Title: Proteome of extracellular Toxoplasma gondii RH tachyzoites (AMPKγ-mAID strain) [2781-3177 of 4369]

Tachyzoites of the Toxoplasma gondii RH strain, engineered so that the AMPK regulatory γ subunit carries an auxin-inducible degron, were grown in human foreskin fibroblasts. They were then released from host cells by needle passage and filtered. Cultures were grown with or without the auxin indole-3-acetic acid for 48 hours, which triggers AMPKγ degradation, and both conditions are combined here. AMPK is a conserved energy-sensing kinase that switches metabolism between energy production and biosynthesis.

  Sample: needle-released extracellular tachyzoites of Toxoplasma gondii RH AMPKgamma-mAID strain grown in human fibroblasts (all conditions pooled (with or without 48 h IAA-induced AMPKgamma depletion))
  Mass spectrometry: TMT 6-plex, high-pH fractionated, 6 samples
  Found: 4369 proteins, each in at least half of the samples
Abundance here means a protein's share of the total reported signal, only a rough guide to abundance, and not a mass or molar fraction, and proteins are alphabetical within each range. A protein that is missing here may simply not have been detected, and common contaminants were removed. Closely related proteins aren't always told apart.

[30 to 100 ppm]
CDC50-related protein CDC50.1 (CDC50.1); Transmembrane protein (TGGT1_200310); EF-hand domain-containing protein (TGGT1_200400); cytidine and deoxycytidylate deaminase zinc-binding region domain-containing protein (TGGT1_200430); Transmembrane protein (TGGT1_201390); Transmembrane protein (TGGT1_201860); Uncharacterized protein (TGGT1_202220); Transmembrane protein (TGGT1_202620); tRNA pseudouridine(55) synthase (TGGT1_202740); rhoptry kinase family protein ROP25 (TGGT1_202780); ATP-binding domain-containing protein (TGGT1_202850); Uncharacterized protein (TGGT1_203358); Transmembrane protein (TGGT1_203400); Uncharacterized protein (TGGT1_203730).
Transmembrane protein (TGGT1_203790); histidine acid phosphatase superfamily protein (TGGT1_204080); Transmembrane protein (TGGT1_204320); Uncharacterized protein (TGGT1_204490); Transmembrane protein (TGGT1_205100); Transmembrane protein (TGGT1_205330); SAG-related sequence SRS49B (TGGT1_207140); putative coatomer protein complex, gamma sub-unit (TGGT1_207390); Splicing factor YJU2 (TGGT1_207400); Rab5B protein (TGGT1_207460B); Uncharacterized protein (TGGT1_207800); inositol polyphosphate kinase (TGGT1_208070); PHD-finger domain-containing protein (TGGT1_208200); Uncharacterized protein (TGGT1_208400A).
DEAD/DEAH box helicase domain-containing protein (TGGT1_208842); Uncharacterized protein (TGGT1_209200); Uncharacterized protein (TGGT1_210478); Uncharacterized protein (TGGT1_211340); CBS domain-containing protein (TGGT1_211350); THIF-type NAD/FAD binding fold domain-containing protein (TGGT1_211390); Uncharacterized protein (TGGT1_212760); Uncharacterized protein (TGGT1_212780); putative ADP-ribosylation factor family protein 2 (TGGT1_212950); Cupin domain-containing protein (TGGT1_213040); Transmembrane protein (TGGT1_213240); CRAL/TRIO domain protein (TGGT1_213790); Uncharacterized protein (TGGT1_213920); putative protein yipf5 (TGGT1_214110).
putative mitochondrial inner membrane translocase subunit TIM17 (TGGT1_214150); Uncharacterized protein (TGGT1_214340); Ulp1 protease family, C-terminal catalytic domain-containing protein (TGGT1_214470); ankyrin repeat-containing protein (TGGT1_214500); general transcription factor IIH polypeptide 4 GTF2H4 (TGGT1_214520); hydrolase, NUDIX family protein (TGGT1_214780); Exportin-T (TGGT1_214830); AP2 domain transcription factor AP2X-8 (TGGT1_214960); thiamin pyrophosphokinase, catalytic domain-containing protein (TGGT1_215250); Uncharacterized protein (TGGT1_215300); Uncharacterized protein (TGGT1_215610); zinc finger, C3HC4 type (RING finger) domain-containing protein (TGGT1_215640); putative ubiquitin conjugating enzyme E2 (TGGT1_216130); C-CAP/cofactor C-like domain-containing protein (TGGT1_216240).
putative trigger factor protein (TGGT1_216630); DNA excision repair helicase (TGGT1_216870); Uncharacterized protein (TGGT1_216890); Uncharacterized protein (TGGT1_216910); ATPase, AFG1 family protein (TGGT1_217020); DNA-directed RNA polymerase II RPB10 (TGGT1_217560); DHHC zinc finger domain-containing protein (TGGT1_217870); DNA polymerase (pol2) superfamily protein (TGGT1_217910); Transmembrane protein (TGGT1_218730); putative edge expressed protein (TGGT1_219080); nuclear movement protein domain containing protein (TGGT1_219190); ran binding protein (TGGT1_219300); RNA polymerase III RPC4 (TGGT1_219600); Uncharacterized protein (TGGT1_219738).
DIX domain-containing protein (TGGT1_220090); WD domain-containing protein (TGGT1_220160); t-SNARE coiled-coil homology domain-containing protein (TGGT1_220190); pseudouridine synthase (TGGT1_220212); Uncharacterized protein (TGGT1_220880); oxidoreductase, 2OG-Fe(II) oxygenase family protein (TGGT1_221270); DNA gyrase/topoisomerase IV, A subunit domain-containing protein (TGGT1_221330); Uncharacterized protein (TGGT1_221400); phosphoglycerate mutase family protein (TGGT1_221460); Transmembrane protein (TGGT1_221480); AN1 family Zinc finger domain-containing protein (TGGT1_221910); DEAD/DEAH box helicase domain-containing protein (TGGT1_222140); putative IMP-specific 5-nucleotidase 1 (TGGT1_222710); stress responsive a/b barrel domain-containing protein (TGGT1_222850).
SCY kinase-related protein (incomplete catalytic triad) (TGGT1_222960); Transmembrane protein (TGGT1_223600); Folate receptor-like domain-containing protein (TGGT1_223800); C2 NT-type domain-containing protein (TGGT1_224210); Transmembrane protein (TGGT1_224340); Uncharacterized protein (TGGT1_224510); Uncharacterized protein (TGGT1_224700); Uncharacterized protein (TGGT1_224730); calcium-dependent protein kinase CDPK5 (TGGT1_224950); Uncharacterized protein (TGGT1_224990); putative 50S ribosomal protein L13 (TGGT1_225240); COP9 signalosome complex subunit 3 N-terminal helical repeats domain-containing protein (TGGT1_225450); Uncharacterized protein (TGGT1_225480); dgat2l1-prov protein (TGGT1_226370).
eukaryotic glutathione synthase, atp binding domain-containing protein (TGGT1_226800); tubulin gamma chain (TGGT1_226870B); ubiquitin carboxyl-terminal hydrolase (TGGT1_226940); Transmembrane protein (TGGT1_227410); Uncharacterized protein (TGGT1_227920); Uncharacterized protein (TGGT1_227990); Uncharacterized protein (TGGT1_228230); Uncharacterized protein (TGGT1_228340); CRAL/TRIO domain-containing protein (TGGT1_228760); Uncharacterized protein (TGGT1_229260); Uncharacterized protein (TGGT1_229740); Uncharacterized protein (TGGT1_229770); Uncharacterized protein (TGGT1_229790); protein translocation complex, SEC61 gamma subunit (TGGT1_230380).
cell division protein CDC48 (TGGT1_230710); HEAT repeat-containing protein (TGGT1_230950); START domain-containing protein (TGGT1_231000); Transmembrane protein (TGGT1_231100); putative ribosomal protein S11 (TGGT1_231120); Metallo-beta-lactamase domain-containing protein (TGGT1_231150); Uncharacterized protein (TGGT1_231200); phospholipase, patatin family protein (TGGT1_231370); putative oligosaccharyl transferase stt3 protein (TGGT1_231430); tRNA splicing endonuclease (TGGT1_231815); putative beta-ketoacyl-acyl carrier protein synthase III (TGGT1_231890); 18S rRNA biogenesis protein RCL1 protein (TGGT1_232390); putative 23S rRNA (adenine(1618)-N(6))-methyltransferase (TGGT1_232750); gliding-associated protein GAP70 (TGGT1_233030).
nucleoside transporter protein (TGGT1_233130); Uncharacterized protein (TGGT1_233170); ubiquitin related modifier protein (TGGT1_233200); Transmembrane protein (TGGT1_233470); Uncharacterized protein (TGGT1_233870); Casein kinase substrate phosphoprotein PP28 domain-containing protein (TGGT1_234310); ATPase, AAA family protein (TGGT1_235610); Uncharacterized protein (TGGT1_235730); Small acidic protein-like domain-containing protein (TGGT1_235740); Uncharacterized protein (TGGT1_236520); A C2HC-type zinc-finger protein (TGGT1_236850); Transmembrane protein (TGGT1_236890); DSS1/SEM1 family protein (TGGT1_236920); AP2 domain transcription factor AP2X-5 (TGGT1_237090).
Coiled-coil domain containing 124 family protein (TGGT1_237260); Uncharacterized protein (TGGT1_238895); LEM3 (ligand-effect modulator 3) family / CDC50 family protein (TGGT1_239540); phosphomannomutase (TGGT1_239710); Uncharacterized protein (TGGT1_242750); putative trichohyalin (TGGT1_242790A); Transmembrane protein (TGGT1_242820); ER membrane protein complex subunit 7 beta-sandwich domain-containing protein (TGGT1_243390); Uncharacterized protein (TGGT1_244080); rRNA biogenesis protein RRP36 (TGGT1_244420); TRUD domain-containing protein (TGGT1_244630); putative quinone oxidoreductase (TGGT1_244870B); Uncharacterized protein (TGGT1_245432); SWI2/SNF2-containing protein (TGGT1_245720).
MIF4G domain-containing protein (TGGT1_246040); Sulfite exporter TauE/SafE protein (TGGT1_246178); Transmembrane protein (TGGT1_246460); BSD domain-containing protein (TGGT1_246520); phospholipase D active site domain-containing protein (TGGT1_246530); Uncharacterized protein (TGGT1_246570); Uncharacterized protein (TGGT1_246590); G10 family protein (TGGT1_246620); Uncharacterized protein (TGGT1_246670); Uncharacterized protein (TGGT1_246990); Uncharacterized protein (TGGT1_247530); Transmembrane protein (TGGT1_247780); Uncharacterized protein (TGGT1_248180); Uncharacterized protein (TGGT1_248680).
Uncharacterized protein (TGGT1_248770); regulator of chromosome condensation (RCC1) repeat-containing protein (TGGT1_249000); Transporter (TGGT1_249580); putative MC family transporter (TGGT1_249702); putative activating signal cointegrator 1 complex subunit 3 (TGGT1_249810); DEAD/DEAH box helicase domain-containing protein (TGGT1_251480); acyl-coa-binding protein (TGGT1_251550); ubiquitin-conjugating enzyme subfamily protein (TGGT1_251640); AP2 domain transcription factor AP2XII-9 (TGGT1_251740); Uncharacterized protein (TGGT1_251885); G protein gamma domain-containing protein (TGGT1_252880A); WD domain, G-beta repeat-containing protein (TGGT1_253060); alveolin domain containing intermediate filament IMC13 (TGGT1_253470); peptidase M16 inactive domain-containing protein (TGGT1_253890).
Uncharacterized protein (TGGT1_253910); putative ribosomal protein L11 (TGGT1_254380); serine esterase (DUF676) protein (TGGT1_254710); POPLD (NUC188) domain-containing protein (TGGT1_254730); putative ATPase (TGGT1_255350); Transmembrane protein (TGGT1_255410); Rad9 protein (TGGT1_255430); WD domain, G-beta repeat-containing protein (TGGT1_255870); PPPDE domain-containing protein (TGGT1_256780); Transcription factor btf3 (TGGT1_257100); Peptidase M76 family protein (TGGT1_257110); RecF/RecN/SMC N terminal domain-containing protein (TGGT1_257180); Uncharacterized protein (TGGT1_257300); CDP-alcohol phosphatidyltransferase superfamily protein (TGGT1_257510).
Transmembrane protein (TGGT1_258462); peptidyl-prolyl cis-trans isomerase, FKBP-type domain-containing protein (TGGT1_258625); OTU family cysteine protease (TGGT1_258780); Uncharacterized protein (TGGT1_258850); Transmembrane protein (TGGT1_258860); ubiquitin-conjugating enzyme subfamily protein (TGGT1_259090); Na+/H+ exchanger NHE1 (TGGT1_259200A); Protein FAM33A (TGGT1_259520); carbonate dehydratase, eukaryotic-type domain-containing protein (TGGT1_259950); atypical MEK-related kinase (incomplete catalytic triad) (TGGT1_260030); Uncharacterized protein (TGGT1_260380); acetyltransferase, GNAT family protein (TGGT1_260550); zinc finger cdgsh type protein (TGGT1_260870); Uncharacterized protein (TGGT1_260990).
diphthamide biosynthesis protein 2-related domain-containing protein (TGGT1_261060); histone lysine demethylase JMJD6a (TGGT1_261260B); Uncharacterized protein (TGGT1_261490); hydrolase, alpha/beta fold family protein (TGGT1_261940); gorasp2-prov protein (TGGT1_261980); putative alpha/beta hydrolase (TGGT1_262490); tetratricopeptide repeat-containing protein (TGGT1_262700); putative histone lysine methyltransferase, SET (TGGT1_262750); Uncharacterized protein (TGGT1_262935); Uncharacterized protein (TGGT1_262950); tetratricopeptide repeat-containing protein (TGGT1_263150); Uncharacterized protein (TGGT1_263200); putative tetratricopeptide repeat protein 11 (TGGT1_263323); DEAD/DEAH box helicase domain-containing protein (TGGT1_263820).
Hepatocellular carcinoma-associated antigen 59 (TGGT1_263860); ubiquitin-conjugating enzyme subfamily protein (TGGT1_264050); PCI domain-containing protein (TGGT1_264220); Transmembrane protein (TGGT1_264600); HEAT repeat-containing protein (TGGT1_264752); C-CAP/cofactor C-like domain-containing protein (TGGT1_264950); phosphotransferase enzyme family protein (TGGT1_265000); Uncharacterized protein (TGGT1_265260); HotDog ACOT-type domain-containing protein (TGGT1_265360); phosphodiesterase/alkaline phosphatase D family protein (TGGT1_265830); RNase NYN domain-containing protein (TGGT1_265850); Uncharacterized protein (TGGT1_265990); COPI associated protein (TGGT1_267300); Transmembrane protein (TGGT1_267690).
Uncharacterized protein (TGGT1_268430); Hrf1 family protein (TGGT1_268720); Uncharacterized protein (TGGT1_268880); Uncharacterized protein (TGGT1_268990); STEEP1 domain-containing protein (TGGT1_269410); polyprenyl synthetase superfamily protein (TGGT1_269430); R3H domain-containing protein (TGGT1_269740); Transmembrane protein (TGGT1_269970); Carrier domain-containing protein (TGGT1_270310); ubiquitin fusion degradation protein UFD1CY (TGGT1_270530); Uncharacterized protein (TGGT1_270790); GAF domain-containing protein (TGGT1_270800); Uncharacterized protein (TGGT1_270810); Digestive organ expansion factor-like protein (TGGT1_270960).
pyrroline-5-carboxylate reductase (TGGT1_271610); EF hand domain-containing protein (TGGT1_271750); Filamin/ABP280 repeat-containing protein (TGGT1_271780); serine esterase (DUF676) protein (TGGT1_271800); B-box zinc finger domain-containing protein (TGGT1_271880); DnaJ domain-containing protein (TGGT1_271910); Uncharacterized protein (TGGT1_271990); putative phosphatidylcholine-sterol O-acyltransferase (TGGT1_272420); putative U6 snRNA-associated Sm family protein LSm8 (TGGT1_272630); phosphoglycerate mutase family protein (TGGT1_273030); phospholipase, patatin family protein (TGGT1_273730); CobW/P47K family protein (TGGT1_273990); ThiF family protein (TGGT1_274070); Uncharacterized protein (TGGT1_275430).
Transmembrane protein (TGGT1_276970); zinc finger, C3HC4 type (RING finger) domain-containing protein (TGGT1_277740); dolichol-phosphate-mannose synthase family protein (TGGT1_277970); Uncharacterized protein (TGGT1_278130); SNARE associated Golgi protein (TGGT1_279370); 35-cyclic nucleotide phosphodiesterase domain-containing protein (TGGT1_280410); DNA polymerase epsilon subunit B protein (TGGT1_280690); putative glutamine amidotransferase subunit pdxt (TGGT1_281490); SET domain containing lysine methyltransferase KMTox (TGGT1_281900); Uncharacterized protein (TGGT1_281960); hydrolase, NUDIX family protein (TGGT1_282190); AP2 domain transcription factor AP2VIIa-9 (TGGT1_282220); Uncharacterized protein (TGGT1_283520); NLI interacting factor family phosphatase (TGGT1_283590B).
phosphotyrosyl phosphate activator (ptpa) protein (TGGT1_283720); RNA recognition motif-containing protein (TGGT1_283740); NELF-A N-terminal domain-containing protein (TGGT1_284570); Uncharacterized protein (TGGT1_284630); Transmembrane protein (TGGT1_285210); DEAD/DEAH box helicase domain-containing protein (TGGT1_285660C); putative dihydrolipoamide acyltransferase (TGGT1_285680); GPI biosynthesis family Pig-F protein (TGGT1_286510); zinc finger, c2h2 type domain-containing protein (TGGT1_286710); Micronemal protein 1 galectin-like domain-containing protein (TGGT1_287040); putative histone lysine methyltransferase, SET (TGGT1_288330); UBX domain-containing protein (TGGT1_288340); putative RNA methylase (TGGT1_288580); WD domain, G-beta repeat-containing protein (TGGT1_288600).
RecF/RecN/SMC N terminal domain-containing protein (TGGT1_288700); Uncharacterized protein (TGGT1_289615); Uncharacterized protein (TGGT1_289990); Uncharacterized protein (TGGT1_290310); Uncharacterized protein (TGGT1_291350); thioredoxin domain-containing protein (TGGT1_291810); Transmembrane protein (TGGT1_291940); transcription initiation factor IIB (TGGT1_292010); Replication termination factor 2 (TGGT1_292160); SAG-related sequence SRS36D (TGGT1_292280); Protein FAM98A (TGGT1_293230); histone arginine methyltransferase PRMT2 (TGGT1_293370); TIP49 family protein (TGGT1_293372); Uncharacterized protein (TGGT1_293540).
dihydroorotase (TGGT1_293610); Derlin (TGGT1_294290); Uncharacterized protein (TGGT1_294860); general transcription factor IIH polypeptide 2 GTF2H2 (TGGT1_294920); DEAD/DEAH box helicase domain-containing protein (TGGT1_295010); transcription initiation factor TFIID complex subunit TAF6 (TGGT1_295410); Transmembrane protein (TGGT1_295630); zinc finger in N-recognin protein (TGGT1_295658); putative ubiquitin conjugating enzyme E2 (TGGT1_295990); pyridoxal kinase (TGGT1_297080); putative U6 snRNA-associated sm family protein Lsm2 (TGGT1_297140); transporter, major facilitator family protein (TGGT1_297245); ATPase/histidine kinase/DNA gyrase B/HSP90 domain-containing protein (TGGT1_297780); Uncharacterized protein (TGGT1_297870).
Uncharacterized protein (TGGT1_297890); Uncharacterized protein (TGGT1_299130); Uncharacterized protein (TGGT1_299250); Uncharacterized protein (TGGT1_300110); cysteine desulfurase/selenocysteine lyase family PLP dependent transferase superfamily protein (TGGT1_300350); SAG-related sequence SRS19C (TGGT1_301160); elongation factor Tu GTP binding domain-containing protein (TGGT1_301380); Uncharacterized protein (TGGT1_301480); Uncharacterized protein (TGGT1_304700); SWIM-type domain-containing protein (TGGT1_304720); CorA family Mg2+ transporter protein (TGGT1_305190); Transmembrane protein (TGGT1_305250); DUF1764 domain-containing protein (TGGT1_306195); mediator complex subunit MED7 (TGGT1_306280).
RecF/RecN/SMC N terminal domain-containing protein (TGGT1_306310); RING-type E3 ubiquitin transferase (TGGT1_306440); Transmembrane protein (TGGT1_306500); uracil-DNA glycosylase (TGGT1_307650); Uncharacterized protein (TGGT1_307830); PH domain-containing protein (TGGT1_308060); Alpha and gamma adaptin-binding protein p34 (TGGT1_309050); RecF/RecN/SMC N terminal domain-containing protein (TGGT1_309400); Rrp15p (TGGT1_309780); KH domain protein (TGGT1_309960A); Uncharacterized protein (TGGT1_309960B); Small ribosomal subunit protein mS29 (TGGT1_310118); PIK3R4 kinase-related protein (incomplete catalytic triad) (TGGT1_310190); Mic1 domain-containing protein (TGGT1_310270).
Uncharacterized protein (TGGT1_310720B); apyrase (TGGT1_310810); Uncharacterized protein (TGGT1_311000); zinc finger (CCCH type) motif-containing protein (TGGT1_311100); DNA-directed RNA polymerase III RPC11 (TGGT1_312250); tetratricopeptide repeat-containing protein (TGGT1_312380); Ku70/Ku80 beta-barrel domain-containing protein (TGGT1_312510); Uncharacterized protein (TGGT1_312580); Uncharacterized protein (TGGT1_312640); Alpha/beta hydrolase family protein (TGGT1_312700); putative cell-cycle-associated protein kinase PRP4 (TGGT1_313180); WD domain, G-beta repeat-containing protein (TGGT1_313280); putative AP-2 complex subunit sigma-1 (TGGT1_313450); Uncharacterized protein (TGGT1_313680).
Uncharacterized protein (TGGT1_313750); putative peptide methionine sulfoxide reductase msrB (TGGT1_314000); DUF7164 domain-containing protein (TGGT1_314020); Peptidase M16 middle/third domain-containing protein (TGGT1_314850); LisH protein (TGGT1_314900); Uncharacterized protein (TGGT1_315280); Histone H1 (TGGT1_315570); AP2 domain transcription factor AP2XI-4 (TGGT1_315760); putative glycosyltransferase (TGGT1_315885); DNA-directed RNA polymerase II RPB11A (TGGT1_315920); putative rhoptry protein (TGGT1_315940); EREBP-4 family protein (TGGT1_315980); Profilin (TGGT1_316360); Uncharacterized protein (TGGT1_316570A).
histone lysine acetyltransferase MYST-A (TGGT1_318330); Transmembrane protein (TGGT1_318370); SWI2/SNF2-containing protein RAD5 (TGGT1_318480); MRP family domain-containing protein (TGGT1_318590); Uncharacterized protein (TGGT1_318880); Transmembrane protein (TGGT1_319640); 3 exoribonuclease family, domain 1 domain-containing protein (TGGT1_319650); kinesin motor domain-containing protein (TGGT1_319710); MORN repeat-containing protein (TGGT1_319880); Uncharacterized protein (TGGT1_319900); Uncharacterized protein (TGGT1_320015); SAG-related sequence SRS16B (TGGT1_320190); SAG-related sequence SRS15C (TGGT1_320230); ABC transporter transmembrane region domain-containing protein (TGGT1_320460).
RAP domain-containing protein (TGGT1_320592); SAC3/GANP/THP3 conserved domain-containing protein (TGGT1_320610); RNA recognition motif-containing protein (TGGT1_321630); SAG-related sequence protein SRS22E (TGGT1_359770); Uncharacterized protein (TGGT1_410860).